Drosophila melanogaster l(2)01289, Lethal (2) 01289, isoform F

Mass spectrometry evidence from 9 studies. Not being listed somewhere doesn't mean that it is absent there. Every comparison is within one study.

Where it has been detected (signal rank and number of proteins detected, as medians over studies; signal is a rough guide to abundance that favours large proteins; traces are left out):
- flight muscle | rank 79 of 2200 (1 study)
- whole body | rank 250 of 3100 (3 studies, 130 to 290)
- head | rank 820 of 5300 (3 studies, 510 to 1200)
- female reproductive tract | rank 480 of 1700 (1 study)
- midgut | rank 1300 of 2400 (1 study)

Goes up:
- midguts of w1118 Drosophila melanogaster animals | 0 h RPF vs -4 h RPF | 1.5× (n=4)

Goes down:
- indirect flight muscles of adult Drosophila melanogaster | salm knockdown vs wild type | 2.1× (n=2)

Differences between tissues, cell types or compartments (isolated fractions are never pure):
- Drosophila melanogaster | jump muscle vs flight muscle | 4.9× higher (n=2)